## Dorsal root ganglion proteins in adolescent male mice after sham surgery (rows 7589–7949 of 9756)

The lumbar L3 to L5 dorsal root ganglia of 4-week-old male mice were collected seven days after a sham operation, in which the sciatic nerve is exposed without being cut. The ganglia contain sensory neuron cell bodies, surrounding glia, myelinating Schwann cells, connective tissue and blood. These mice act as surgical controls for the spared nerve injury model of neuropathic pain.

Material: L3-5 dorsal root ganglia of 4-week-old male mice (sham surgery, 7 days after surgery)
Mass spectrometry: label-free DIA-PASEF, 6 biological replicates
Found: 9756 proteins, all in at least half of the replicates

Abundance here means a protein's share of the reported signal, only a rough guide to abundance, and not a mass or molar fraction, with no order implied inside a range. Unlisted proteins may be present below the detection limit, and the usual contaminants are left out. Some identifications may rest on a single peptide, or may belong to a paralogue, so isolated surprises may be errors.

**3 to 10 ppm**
Abca17/Abca3
Accs
Actr8
Adam15
Adcy2
Adcyap1
Adra2a
Ahi1
Aig1
Alas1
Alg13
Alox5
Amigo2
Ammecr1l
Amot
Angpt2
Ano3
Anxa10
Ap5m1
Apba3
Aph1b
Arhgap10
Arhgap29
Arhgap42
Arid2
Arl14ep
Arnt
Asb1
Asb3
Atxn1l
Aven
Azin2
Bak1
Bcl10
Bcl7b
Bloc1s1
Bloc1s3
Bloc1s4
Bola3
Brpf1
C1qtnf1
C9orf72
Ca8
Cacna1b
Cacul1
Camk1g
Camkmt
Casq1
Cbx4
Ccdc12
Ccdc126
Ccdc30
Ccdc80
Ccdc85b
Ccdc97
Ccnl1
Cd48
Cdadc1
Cdc26
Cdc42bpg
Cenpa
Cep112
Cep162
Chd5
Chml
Chst15
Chuk
Cibar1
Clasrp
Clec1a
Clic6
Cop1
Cox16
Cox19
Cox4i2
Crcp
Crisp1
Crls1
Crtac1
Cry1/Cry2
Csgalnact1
Csgalnact2
Dap
Daxx
Dbr1
Ddx10
Dennd11
Dennd2a
Dgka
Dhdds
Dhx34
Dnaaf9
Dnajc19
Dner
Dnmt3a
Dtnbp1
Dusp14
Dvl1
Echdc3
Ecm2
Edem2
Ednra
Efcc1
Egr2
Ehbp1l1
Elfn1
Elmod1
Emg1
Emilin2
Eng
Entrep3
F13b
Faap100
Fam193a
Fam210b
Fam83h
Fbxo25
Fbxo41
Fbxo44
Fbxo9
Fchsd1
Fkbp14
Fkrp
Flcn
Flrt2
Fndc10
Foxk2
Foxo1
Galnt10
Galnt3
Garem1
Gcfc2
Gemin6
Ggta1
Glb1l2
Gls2
Gp1ba
Gpatch11
Gpr37
Gprasp3
Gria1/Gria3/Gria4
Grip1
Gse1
Gtf2h1
Gtpbp3
Gucy2c/Gucy2e/Gucy2f/…
Hat1
Hcn4
Hgfac
Hgh1
Hmga2
Homer1
Hs6st1
Hsf1
Hunk
Hus1
Ice2
Ints12
Ints8
Itga9
Itgb1bp1
Jmjd7
Josd1
Kansl3
Kcnc3
Kifc3
Klhdc2
Klhdc4
Kmt2c
Kptn
Kri1
Lhfpl6
Loxl3
Lrrc14
Lrrc8b
Lsr
Ltbp3
Ltv1
Ly6e
Lysmd1
Maf1
Mal2
Mapk13
Mapk7
Mast2
Mbl2
Meaf6
Med14
Med6
Megf10
Mfap3l
Mgat4b
Micall1
Mill2
Mitd1
Mlh1
Mpeg1
Mphosph8
Mpnd
Mpv17l2
Mterf4
Mttp
Mtus2
Mybpc2
Myo16
Napepld
Nbr1
Nckap1l
Nek4
Ngef
Nhsl2
Nlrp4a
Nmnat2
Nmrk1
Nop9
Nos3
Notch1/Notch3
Nrxn2
Nsd2
Ntan1
Oaf
Obi1
Osmr
Otud3
Pacc1
Pan3
Pank3
Pde10a
Pde1b
Pglyrp2
Pgpep1
Phc3
Phlpp2
Pias3
Pigq
Pipox
Plcl2
Plekha3
Plpp2
Pm20d1
Pold3
Polr1g
Pou3f2
Pou4f1/Pou4f2
Ppfibp2
Ppp1r14c
Ppp1r3e
Prrx1/Prrx2
Ptpn3
Ptprm
Ptprt
Pxmp2
Pyhin1
Rab30
Rab36
Rab38
Rasgrp1
Rassf8
Rbm12b2
Rcan3
Rcc1l
Rdh10
Rfesd
Rgp1
Riok1
Rnaseh2a
Rnf115
Rpgr
Rpgrip1l
Rragd
Rspry1
Rtn2
Rxra
S1pr2
Sap30bp
Scd2
Sdk2
Sema4a
Sema4c
Senp6
Setd2
Sez6l
Sgf29
Slc17a7
Slc20a1
Slc22a17
Slc35a2
Slc38a1
Slc7a7
Slu7
Slx9
Smug1
Snx24
Snx25
Spata2
Sppl2b
Spred1
Spry4
Srl
St3gal2
St6gal1
Sulf2
Synpo2
Taf10
Taf5
Taf5l
Taf7
Tasor
Tbc1d1
Tbc1d14
Tbc1d32
Tchp
Tepsin
Tesk2
Tiam1
Tmc6
Tmem186
Tmem237
Tmem38b
Tnmd
Tnrc6a
Tp53bp2
Tram2
Trim26
Trim35
Trmt44
Trpm7
Tsen54
Tspan2
Tspyl1
Tspyl5
Ttc28
Twsg1
Tysnd1
Tyw3
Ulk2
Unc79
Usp22
Vav1
Was
Wiz
Wnk2
Wnt5a
Wsb2
Wtip
Xylb
Yeats2
Yipf1
Yrdc
Zcchc18
Zdhhc23
Zdhhc5
Zfx
Zkscan1
Zmat4
Znf260
Znf277
Znf521
Znf771
Znrf3
Zrsr1